**CTHT_0043400 (NADH-ubiquinone oxidoreductase 30.4 kDa subunit-like protein) in Chaetomium thermophilum**

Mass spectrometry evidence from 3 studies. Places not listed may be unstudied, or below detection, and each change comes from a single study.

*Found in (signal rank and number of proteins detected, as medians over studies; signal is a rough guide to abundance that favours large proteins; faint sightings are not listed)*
- cultured cells: rank 570 of 5000 (1 study)
- mycelium: rank 570 of 3700 (1 study)

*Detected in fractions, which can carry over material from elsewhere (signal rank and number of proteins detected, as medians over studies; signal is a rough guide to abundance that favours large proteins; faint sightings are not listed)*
- cultured cells, high-molecular-weight SEC fractions: rank 750 of 3000 (1 study)